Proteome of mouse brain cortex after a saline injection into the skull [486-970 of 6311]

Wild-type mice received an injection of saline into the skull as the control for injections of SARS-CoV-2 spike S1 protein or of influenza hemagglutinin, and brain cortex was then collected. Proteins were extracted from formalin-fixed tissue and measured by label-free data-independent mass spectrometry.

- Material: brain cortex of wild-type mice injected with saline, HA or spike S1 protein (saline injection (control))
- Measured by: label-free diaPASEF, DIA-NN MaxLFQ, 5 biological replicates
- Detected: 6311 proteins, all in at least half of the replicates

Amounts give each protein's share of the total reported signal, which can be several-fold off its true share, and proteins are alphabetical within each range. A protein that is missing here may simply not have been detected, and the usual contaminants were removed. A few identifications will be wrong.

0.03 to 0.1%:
Abat (4-aminobutyrate aminotransferase, mitochondrial); Acp2 (Lysosomal acid phosphatase); Acsl6 (Long-chain-fatty-acid--CoA ligase 6); Ahcyl2/Ahcyl1 (Putative adenosylhomocysteinase 3); Akap7 (A-kinase anchor protein 7 isoform gamma); Aldh2 (Aldehyde dehydrogenase, mitochondrial); Anp32a (Acidic leucine-rich nuclear phosphoprotein 32 family member A); Anxa5 (Annexin A5); Anxa6 (Annexin A6); Ap2m1 (AP-2 complex subunit mu); Arfgap1 (ADP-ribosylation factor GTPase-activating protein 1); Arl8a/Arl8b (ADP-ribosylation factor-like protein 8A); Arpc1a (Actin-related protein 2/3 complex subunit 1A); Atp2a2 (Sarcoplasmic/endoplasmic reticulum calcium ATPase 2); Atp5f1e (ATP synthase F(1) complex subunit epsilon, mitochondrial); Atp5pb (ATP synthase peripheral stalk subunit b, mitochondrial); Btf3l4 (Transcription factor BTF3 homolog 4); Camk2d (Calcium/calmodulin-dependent protein kinase type II subunit delta); Camkv (CaM kinase-like vesicle-associated protein); Carmil1 (F-actin-uncapping protein LRRC16A); Cct4 (T-complex protein 1 subunit delta); Chp1 (Calcineurin B homologous protein 1); Clip2 (CAP-Gly domain-containing linker protein 2); Coro1a (Coronin-1A); Crip1 (Cysteine-rich protein 1); Crmp1 (Dihydropyrimidinase-related protein 1); Csnk2b (Casein kinase II subunit beta).
Cttn (Src substrate cortactin); Cyria (CYFIP-related Rac1 interactor A); D430041D05Rik (RIKEN cDNA D430041D05 gene); Dclk1 (Serine/threonine-protein kinase DCLK1); Ddt (D-dopachrome decarboxylase); Dlg1 (Disks large homolog 1); Dlg3 (Disks large homolog 3); Dlgap2 (Disks large-associated protein 2); Dlgap3 (Disks large-associated protein 3); Dnaja2 (DnaJ homolog subfamily A member 2); Dstn (Destrin); Dync1i1 (Cytoplasmic dynein 1 intermediate chain 1); Eef1e1 (Eukaryotic translation elongation factor 1 epsilon-1); Eef2 (Elongation factor 2); Ehd3 (EH domain-containing protein 3); Eif4b (Eukaryotic translation initiation factor 4B); Endod1 (Endonuclease domain-containing 1 protein); Eps15l1 (Epidermal growth factor receptor substrate 15-like 1); Fam131b (Protein FAM131B); Fam162a (Protein FAM162A); Fgfr1op2 (FGFR1 oncogene partner 2 homolog); Fkbp2 (Peptidyl-prolyl cis-trans isomerase FKBP2); Gdap1l1 (Ganglioside-induced differentiation-associated protein 1-like 1); Git1 (ARF GTPase-activating protein GIT1); Gja1 (Gap junction alpha-1 protein); Gnai1 (Guanine nucleotide-binding protein G(i) subunit alpha-1); Gnb2 (Guanine nucleotide-binding protein G(I)/G(S)/G(T) subunit beta-2).
Gng7 (Guanine nucleotide-binding protein G(I)/G(S)/G(O) subunit gamma-7); Gpd1 (Glycerol-3-phosphate dehydrogenase [NAD(+)], cytoplasmic); Gpd2 (Glycerol-3-phosphate dehydrogenase, mitochondrial); Gprin1 (G protein-regulated inducer of neurite outgrowth 1); Grb2 (Growth factor receptor-bound protein 2); Grm2 (Metabotropic glutamate receptor 2); Gstm1 (Glutathione S-transferase Mu 1); Hbb-b2 (Hemoglobin subunit beta-2); Hnrnpm (Heterogeneous nuclear ribonucleoprotein M); Hpcal1 (Hippocalcin-like protein 1); Hsbp1 (Heat shock factor-binding protein 1); Hspa4l (Heat shock 70 kDa protein 4L); Hyou1 (Hypoxia up-regulated protein 1); Idh3b (Isocitrate dehydrogenase); Idh3g (Isocitrate dehydrogenase [NAD] subunit gamma 1, mitochondrial); Iqsec1 (IQ motif and SEC7 domain-containing protein 1); Iqsec2 (IQ motif and SEC7 domain-containing protein 2); Kcnab2 (Voltage-gated potassium channel subunit beta-2); Kif5b (Kinesin-1 heavy chain); Kpna4 (Importin subunit alpha-3); Ldha (L-lactate dehydrogenase A chain); Lrpap1 (Alpha-2-macroglobulin receptor-associated protein); Macf1 (Microtubule-actin cross-linking factor 1, isoforms 1/2/3/4); Mtpn (Myotrophin); Myef2 (Myelin expression factor 2); Myo18a (Unconventional myosin-XVIIIa); Nap1l1 (Nucleosome assembly protein 1-like 1).
Ncam2 (Neural cell adhesion molecule 2); Ncan (Neurocan core protein); Ncl (Nucleolin); Ndufs5 (NADH dehydrogenase [ubiquinone] iron-sulfur protein 5); Ndufv3 (NADH dehydrogenase [ubiquinone] flavoprotein 3, mitochondrial); Necap1 (Adaptin ear-binding coat-associated protein 1); Nrcam (Neuronal cell adhesion molecule); Nsfl1c (NSFL1 cofactor p47); Opa1 (Dynamin-like GTPase OPA1, mitochondrial); P4hb (Protein disulfide-isomerase); Pafah1b1 (Platelet-activating factor acetylhydrolase IB subunit beta); Pak1 (Serine/threonine-protein kinase PAK 1); Pc (Pyruvate carboxylase, mitochondrial); Pcbp1 (Poly(rC)-binding protein 1); Pcdh10 (Protocadherin 10); Pcsk1n (ProSAAS); Pex5l (PEX5-related protein); Pfdn2 (Prefoldin subunit 2); Pfkp (ATP-dependent 6-phosphofructokinase, platelet type); Pfn2 (Profilin-2); Phactr1 (Phosphatase and actin regulator 1); Phgdh (D-3-phosphoglycerate dehydrogenase); Plekhh2 (Pleckstrin homology domain-containing family H member 2); Ppfia3 (Liprin-alpha-3); Ppme1 (Protein phosphatase methylesterase 1); Ppp1r9a (Protein phosphatase 1, regulatory subunit 9A); Prdx3 (Thioredoxin-dependent peroxide reductase, mitochondrial).
Prkaca/Prkacb (cAMP-dependent protein kinase catalytic subunit alpha); Prkcg (Protein kinase C gamma type); Prkcsh (Glucosidase 2 subunit beta); Prnp (Major prion protein); Psip1 (PC4 and SFRS1-interacting protein); Rab10 (Ras-related protein Rab-10); Rab15 (Ras-related protein Rab-15); Ranbp1 (Ran-specific GTPase-activating protein); Rock2 (Rho-associated protein kinase 2); Rps20 (Small ribosomal subunit protein uS10); Rps28 (Small ribosomal subunit protein eS28); Rtn1 (Reticulon-1); Scn3a/Scn2a (Sodium channel protein type 3 subunit alpha); Septin6 (Septin-6); Set (Protein SET); Sfxn3 (Sideroflexin-3); Sgip1 (SH3-containing GRB2-like protein 3-interacting protein 1); Shank3 (SH3 and multiple ankyrin repeat domains protein 3); Shisa4 (Protein shisa-4); Slc17a7 (Vesicular glutamate transporter 1); Slc25a12 (Electrogenic aspartate/glutamate antiporter SLC25A12, mitochondrial); Slc2a3 (Solute carrier family 2, facilitated glucose transporter member 3); Snap91 (Clathrin coat assembly protein AP180); Snph (Syntaphilin); Sri (Sorcin); Srsf1 (Serine/arginine-rich splicing factor 1); Ssr1 (Translocon-associated protein subunit alpha).
Stx12 (Syntaxin-12); Syngr3 (Synaptogyrin-3); Synj1 (Synaptojanin-1); Synj2bp (Synaptojanin-2-binding protein); Tmed9 (Transmembrane emp24 domain-containing protein 9); Tpd52l2 (Tumor protein D54); Trappc3 (Trafficking protein particle complex subunit 3); Txnl1 (Thioredoxin-like protein 1); Uba1 (Ubiquitin-like modifier-activating enzyme 1); Uqcrc2 (Cytochrome b-c1 complex subunit 2, mitochondrial); Wdr37 (WD repeat-containing protein 37).

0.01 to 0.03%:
Aars1 (Alanine--tRNA ligase, cytoplasmic); Abi1 (Abl interactor 1); Ablim2 (Actin-binding LIM protein 2); Acin1 (Apoptotic chromatin condensation inducer in the nucleus); Acot7 (Cytosolic acyl coenzyme A thioester hydrolase); Acrbp (Acrosin-binding protein); Actr1a/Actr1b (Alpha-centractin); Actr2 (Actin-related protein 2); Actr3 (Actin-related protein 3); Acyp2 (Acylphosphatase-2); Add2 (Beta-adducin); Add3 (Gamma-adducin); Adk (Adenosine kinase); Afg3l2 (Mitochondrial inner membrane m-AAA protease component AFG3L2); Ahnak (AHNAK nucleoprotein (desmoyokin)); Ak4 (Adenylate kinase 4, mitochondrial); Akap5 (A-kinase anchor protein 5); Alb (Albumin); Ank3 (Ankyrin-3); Ap2a2 (AP-2 complex subunit alpha-2); Apoa1 (Apolipoprotein A-I); App (Amyloid-beta precursor protein); Arglu1 (Arginine and glutamate-rich protein 1); Arhgef2 (Rho guanine nucleotide exchange factor 2); Arl3 (ADP-ribosylation factor-like protein 3); Arpc4 (Actin-related protein 2/3 complex subunit 4); Arpc5 (Actin-related protein 2/3 complex subunit 5); Asrgl1 (Isoaspartyl peptidase/L-asparaginase); Atat1 (Alpha-tubulin N-acetyltransferase 1); Atp1b3 (Sodium/potassium-transporting ATPase subunit beta-3).
Atp2b4 (Plasma membrane calcium-transporting ATPase 4); Atp6ap1 (V-type proton ATPase subunit S1); Atp6v1g1 (V-type proton ATPase subunit G 1); Atxn2l (Ataxin-2-like protein); Auh (Methylglutaconyl-CoA hydratase, mitochondrial); Bag6 (Large proline-rich protein BAG6); Bdh1 (D-beta-hydroxybutyrate dehydrogenase, mitochondrial); C2cd2l (Phospholipid transfer protein C2CD2L); Cacna1e (Voltage-dependent R-type calcium channel subunit alpha-1E); Cadps (Calcium-dependent secretion activator 1); Calcoco1 (Calcium-binding and coiled-coil domain-containing protein 1); Camk2n1/Camk2n2 (Calcium/calmodulin-dependent protein kinase II inhibitor 1); Camk4 (Calcium/calmodulin-dependent protein kinase type IV); Cap2 (Adenylyl cyclase-associated protein 2); Capzb (F-actin-capping protein subunit beta); Cbr3 (Carbonyl reductase [NADPH] 3); Ccsap (Centriole, cilia and spindle-associated protein); Cct3 (T-complex protein 1 subunit gamma); Cct5 (T-complex protein 1 subunit epsilon); Cct6a (T-complex protein 1 subunit zeta); Cct8 (T-complex protein 1 subunit theta); Cd47 (Leukocyte surface antigen CD47); Cdh13 (Cadherin-13); Celf2 (CUGBP Elav-like family member 2); Celf4 (CUGBP Elav-like family member 4); Cep170b (Centrosomal protein of 170 kDa protein B); Chmp4b (Charged multivesicular body protein 4b); Cit (Citron Rho-interacting kinase); Ckap4 (Cytoskeleton-associated protein 4); Cldn11 (Claudin-11).
Clint1 (Clathrin interactor 1); Cmc1 (COX assembly mitochondrial protein homolog); Cnbp (CCHC-type zinc finger nucleic acid binding protein); Cnst (Consortin); Col1a1 (Collagen alpha-1(I) chain); Col1a2 (Collagen alpha-2(I) chain); Cops5 (COP9 signalosome complex subunit 5); Coq9 (Ubiquinone biosynthesis protein COQ9, mitochondrial); Coro1b (Coronin-1B); Cpe (Carboxypeptidase E); Crk (Adapter molecule crk); Crkl (Crk-like protein); Ctnnb1 (Catenin beta-1); Ctnnd1 (Catenin delta-1); Ctsb (Cathepsin B); Cyb5r3 (NADH-cytochrome b5 reductase 3); Cyrib (CYFIP-related Rac1 interactor B); Dag1 (Dystroglycan 1); Dbnl (Drebrin-like protein); Dctn1 (Dynactin subunit 1); Ddx1 (ATP-dependent RNA helicase DDX1); Dhrs7b (Dehydrogenase/reductase SDR family member 7B); Dhx9 (ATP-dependent RNA helicase A); Dnajb2 (DnaJ homolog subfamily B member 2); Dnajb6 (DnaJ homolog subfamily B member 6); Dnajc11 (DnaJ homolog subfamily C member 11); Dpp6 (A-type potassium channel modulatory protein DPP6); Dpysl4 (Dihydropyrimidinase-related protein 4); Dpysl5 (Dihydropyrimidinase-related protein 5); Dtnb/Dtna (Dystrobrevin beta).
Dync1i2 (Cytoplasmic dynein 1 intermediate chain 2); Dync1li1 (Cytoplasmic dynein 1 light intermediate chain 1); Echs1 (Enoyl-CoA hydratase, mitochondrial); Eea1 (Early endosome antigen 1); Eef1d (Elongation factor 1-delta); Eef1g (Elongation factor 1-gamma); Efhd1/Efhd2 (EF-hand domain-containing protein D1); Eif4e (Eukaryotic translation initiation factor 4E); Eif4h (Eukaryotic translation initiation factor 4H); Elob (Elongin-B); Eloc (Elongin-C); Emd (Emerin); Enah (Protein enabled homolog); Eny2 (Transcription and mRNA export factor ENY2); Epb41l2 (Band 4.1-like protein 2); Ephb6 (Ephrin type-B receptor 6); Epn1 (Epsin-1); Erh (Enhancer of rudimentary homolog); Erp44 (Endoplasmic reticulum resident protein 44); Etfa (Electron transfer flavoprotein subunit alpha, mitochondrial); Etfb (Electron transfer flavoprotein subunit beta); Evl (Ena/VASP-like protein); Ewsr1 (RNA-binding protein EWS); Fbxo2 (F-box only protein 2); Fbxo41 (F-box only protein 41); Fkbp1a (Peptidyl-prolyl cis-trans isomerase FKBP1A); Fkbp3 (Peptidyl-prolyl cis-trans isomerase FKBP3); Fmnl1 (Formin-like protein 1); Fscn1 (Fascin); Gas7 (Growth arrest-specific protein 7).
Gbe1 (1,4-alpha-glucan-branching enzyme); Get3 (ATPase GET3); Ggt7 (Glutathione hydrolase 7); Gls (Glutaminase kidney isoform, mitochondrial); Gmfb (Glia maturation factor beta); Gnaq (Guanine nucleotide-binding protein G(q) subunit alpha); Gnas (Guanine nucleotide-binding protein G(s) subunit alpha isoforms XLas); Gnb5 (Guanine nucleotide-binding protein subunit beta-5); Gnl1 (Guanine nucleotide-binding protein-like 1); Gpm6b (Neuronal membrane glycoprotein M6-b); Gpt (Alanine aminotransferase 1); Grm3 (Metabotropic glutamate receptor 3); Grpel1 (GrpE protein homolog 1, mitochondrial); Gsn (Gelsolin); Gstp1 (Glutathione S-transferase P 1); H1-5 (Histone H1.5); Habp4 (Intracellular hyaluronan-binding protein 4); Hadhb (Trifunctional enzyme subunit beta, mitochondrial); Hagh (Hydroxyacylglutathione hydrolase, mitochondrial); Hdgf (Hepatoma-derived growth factor); Hdgfl3 (Hepatoma-derived growth factor-related protein 3); Hebp1 (Heme-binding protein 1); Hgs (Hepatocyte growth factor-regulated tyrosine kinase substrate); Hnrnpa0 (Heterogeneous nuclear ribonucleoprotein A0); Hnrnpab (Heterogeneous nuclear ribonucleoprotein A/B); Hnrnpc (Heterogeneous nuclear ribonucleoproteins C1/C2); Hnrnph2 (Heterogeneous nuclear ribonucleoprotein H2); Hnrnpl (Heterogeneous nuclear ribonucleoprotein L); Hras (GTPase HRas); Hspa12a (Heat shock 70 kDa protein 12A).
Hspa12b (Heat shock 70 kDa protein 12B); Hspa2 (Heat shock-related 70 kDa protein 2); Igsf21 (Immunoglobulin superfamily member 21); Itgb1 (Integrin beta-1); Jakmip3 (Janus kinase and microtubule-interacting protein 3); Kcnc1 (Voltage-gated potassium channel KCNC1); Kcnip4 (Kv channel-interacting protein 4); Kgd4 (Alpha-ketoglutarate dehydrogenase component 4); Khdrbs1 (KH domain-containing, RNA-binding, signal transduction-associated protein 1); Khdrbs3 (KH domain-containing, RNA-binding, signal transduction-associated protein 3); Kiaa1549 (UPF0606 protein KIAA1549); Kif1a (Kinesin-like protein KIF1A); Klc1 (Kinesin light chain 1); Kpnb1 (Importin subunit beta-1); Lamb2 (Laminin subunit beta-2); Lancl2 (LanC-like protein 2); Letm1 (Mitochondrial proton/calcium exchanger protein); Lgals1 (Galectin-1); Lgi1 (Leucine-rich glioma-inactivated protein 1); Lin7b (Protein lin-7 homolog B); Lmtk2 (Serine/threonine-protein kinase LMTK2); Lrp1 (Prolow-density lipoprotein receptor-related protein 1); Lrrc7 (Leucine-rich repeat-containing protein 7); Madd (MAP kinase-activating death domain protein); Map2k1 (Dual specificity mitogen-activated protein kinase kinase 1); Mapre2 (Microtubule-associated protein RP/EB family member 2); Mecp2 (Methyl-CpG-binding protein 2); Mfn2 (Mitofusin-2); Mien1 (Migration and invasion enhancer 1); Mpp2 (MAGUK p55 subfamily member 2).
Mpst (3-mercaptopyruvate sulfurtransferase); Mtcl3 (Microtubule cross-linking factor 3); Napa (Alpha-soluble NSF attachment protein); Naxd (ATP-dependent (S)-NAD(P)H-hydrate dehydratase); Nckap1 (Nck-associated protein 1); Ndrg1 (Protein NDRG1); Ndrg4 (Protein NDRG4); Ndufa10 (NADH dehydrogenase [ubiquinone] 1 alpha subcomplex subunit 10, mitochondrial); Ndufb6 (NADH dehydrogenase [ubiquinone] 1 beta subcomplex subunit 6); Ndufs2 (NADH dehydrogenase [ubiquinone] iron-sulfur protein 2, mitochondrial); Ndufs7 (NADH dehydrogenase [ubiquinone] iron-sulfur protein 7, mitochondrial); Neb (Nebulin); Nfu1 (NFU1 iron-sulfur cluster scaffold homolog, mitochondrial); Ngef (Ephexin-1); Nipsnap1 (Protein NipSnap homolog 1); Nme2 (Nucleoside diphosphate kinase B); Nol3 (Nucleolar protein 3); Nrxn1 (Neurexin-1); Nucb1 (Nucleobindin-1); Numbl (Numb-like protein); Nup93 (Nuclear pore complex protein Nup93); Ogdhl (Oxoglutarate dehydrogenase (succinyl-transferring)); Ogt (UDP-N-acetylglucosamine--peptide N-acetylglucosaminyltransferase 110 kDa subunit); Otub1 (Ubiquitin thioesterase OTUB1); Oxct1 (Succinyl-CoA:3-ketoacid coenzyme A transferase 1, mitochondrial); Pabpc1 (Polyadenylate-binding protein 1); Pals2 (Protein PALS2); Pdap1 (28 kDa heat- and acid-stable phosphoprotein); Pdcd6 (Programmed cell death protein 6); Pdcd6ip (Programmed cell death 6-interacting protein).
Pdia6 (Protein disulfide-isomerase A6); Pex14 (Peroxisomal membrane protein PEX14); Pfdn1 (Prefoldin subunit 1); Pfdn6 (Prefoldin subunit 6); Pgrmc2 (Membrane-associated progesterone receptor component 2); Phyhip (Phytanoyl-CoA hydroxylase-interacting protein); Pip5k1c (Phosphatidylinositol 4-phosphate 5-kinase type-1 gamma); Plcb1 (1-phosphatidylinositol 4,5-bisphosphate phosphodiesterase beta-1); Pld3 (5'-3' exonuclease PLD3); Plppr4 (Phospholipid phosphatase-related protein type 4); Ppa1 (Inorganic pyrophosphatase); Ppm1a (Protein phosphatase 1A); Ppm1e (Protein phosphatase 1E); Ppp1cc (Serine/threonine-protein phosphatase PP1-gamma catalytic subunit); Ppp1r7 (Protein phosphatase 1 regulatory subunit 7); Prdx4 (Peroxiredoxin-4); Prkar1b (cAMP-dependent protein kinase type I-beta regulatory subunit); Prkar2b (cAMP-dependent protein kinase type II-beta regulatory subunit); Prkcd (Protein kinase C delta type); Prps1 (Ribose-phosphate pyrophosphokinase 1); Psma3 (Proteasome subunit alpha type-3); Psmc2 (26S proteasome regulatory subunit 7); Psmc5 (26S proteasome regulatory subunit 8); Psmc6 (26S proteasome regulatory subunit 10B); Psmd2 (26S proteasome non-ATPase regulatory subunit 2); Psmd9 (26S proteasome non-ATPase regulatory subunit 9); Ptk2b (Protein-tyrosine kinase 2-beta); Purb (Transcriptional regulator protein Pur-beta); Pvalb (Parvalbumin alpha); Rab1a (Ras-related protein Rab-1A).
Rab3c (Ras-related protein Rab-3C); Rab3gap1 (Rab3 GTPase-activating protein catalytic subunit); Rab3gap2 (Rab3 GTPase-activating protein non-catalytic subunit); Rab5b (Ras-related protein Rab-5B); Rab7a (Ras-related protein Rab-7a); Rac1 (Ras-related C3 botulinum toxin substrate 1); Rad23b (UV excision repair protein RAD23 homolog B); Rala (Ras-related protein Ral-A); Rap2b (Ras-related protein Rap-2b); Rasal1 (RasGAP-activating-like protein 1); Rbbp4/Rbbp7 (Histone-binding protein RBBP4); Rcn2 (Reticulocalbin-2); Rgs20 (Regulator of G-protein signaling 20); Rhoa (Transforming protein RhoA); Rida (2-iminobutanoate/2-iminopropanoate deaminase); Rmdn3 (Regulator of microtubule dynamics protein 3); Rpl10a (Large ribosomal subunit protein uL1); Rpl17 (Large ribosomal subunit protein uL22); Rpl38 (Large ribosomal subunit protein eL38); Rps18 (Small ribosomal subunit protein uS13); Rps4x (Small ribosomal subunit protein eS4); Rps6ka5 (Ribosomal protein S6 kinase alpha-5); Rps8 (Small ribosomal subunit protein eS8); Rtcb (RNA-splicing ligase RtcB homolog); Rufy3 (Protein RUFY3); S100a1 (Protein S100-A1); Safb (Scaffold attachment factor B1); Samm50 (Sorting and assembly machinery component 50 homolog); Scarb2 (Lysosome membrane protein 2); Scg2 (Secretogranin-2).
Scn1b (Sodium channel regulatory subunit beta-1); Scn3b (Sodium channel regulatory subunit beta-3); Scp2 (Sterol carrier protein 2); Sepsecs (O-phosphoseryl-tRNA(Sec) selenium transferase); Septin11 (Septin-11); Septin9 (Septin-9); Serbp1 (SERPINE1 mRNA-binding protein 1); Sez6l2 (Seizure 6-like protein 2); Sfpq (Splicing factor, proline- and glutamine-rich); Sfxn5 (Sideroflexin-5); Sgta (Small glutamine-rich tetratricopeptide repeat-containing protein alpha); Shank1 (SH3 and multiple ankyrin repeat domains protein 1); Slc25a11 (Mitochondrial 2-oxoglutarate/malate carrier protein); Slc25a22 (Mitochondrial glutamate carrier 1); Slc25a3 (Solute carrier family 25 member 3); Slc27a1 (Long-chain fatty acid transport protein 1); Slc2a1 (Solute carrier family 2, facilitated glucose transporter member 1); Slc32a1 (Vesicular inhibitory amino acid transporter); Slc39a10 (Zinc transporter ZIP10); Slc4a10 (Sodium-driven chloride bicarbonate exchanger); Slc4a4 (Electrogenic sodium bicarbonate cotransporter 1); Slc8a1 (Sodium/calcium exchanger 1); Slc8a2 (Sodium/calcium exchanger 2); Snx3 (Sorting nexin-3); Specc1 (Cytospin-B); Spr (Sepiapterin reductase); Srsf10 (Serine/arginine-rich splicing factor 10); Srsf2 (Serine/arginine-rich splicing factor 2); St13 (Hsc70-interacting protein); Strn (Striatin).
Strn4 (Striatin-4); Stx16 (Syntaxin-16); Stx6 (Syntaxin-6); Sv2b (Synaptic vesicle glycoprotein 2B); Svip (Small VCP/p97-interacting protein); Syncrip (Heterogeneous nuclear ribonucleoprotein Q); Syngr1 (Synaptogyrin-1); Syt2 (Synaptotagmin-2); Tceal3 (Transcription elongation factor A protein-like 3); Tfg (TFG protein); Thrap3 (Thyroid hormone receptor-associated protein 3); Timm44 (Mitochondrial import inner membrane translocase subunit TIM44); Timm9 (Mitochondrial import inner membrane translocase subunit Tim9); Tln2 (Talin-2); Tmem30a (Cell cycle control protein 50A); Tollip (Toll-interacting protein); Tomm20 (Mitochondrial import receptor subunit TOM20 homolog); Tpm1 (Tropomyosin alpha-1 chain); Tpm2 (Tropomyosin beta chain); Tpm4 (Tropomyosin alpha-4 chain); Trim28 (Transcription intermediary factor 1-beta); Trim9 (E3 ubiquitin-protein ligase TRIM9); Ttyh1 (Protein tweety homolog 1); Tubal3 (Tubulin alpha chain-like 3); Txndc12 (Thioredoxin domain-containing protein 12); U2af1 (Splicing factor U2AF 35 kDa subunit); Ube2i (SUMO-conjugating enzyme UBC9); Ube2m (NEDD8-conjugating enzyme Ubc12); Ubl4a (Ubiquitin-like protein 4A); Ubqln1 (Ubiquilin-1).
Uchl3 (Ubiquitin carboxyl-terminal hydrolase isozyme L3); Uqcr10 (Cytochrome b-c1 complex subunit 9); Vps4a (Vacuolar protein sorting-associated protein 4A); Vti1a (Vesicle transport through interaction with t-SNAREs homolog 1A); Vti1b (Vesicle transport through interaction with t-SNAREs homolog 1B); Wasf3 (Actin-binding protein WASF3); Wasl (Actin nucleation-promoting factor WASL); Wbp2 (WW domain-binding protein 2); Zc2hc1a (Zinc finger C2HC domain-containing protein 1A).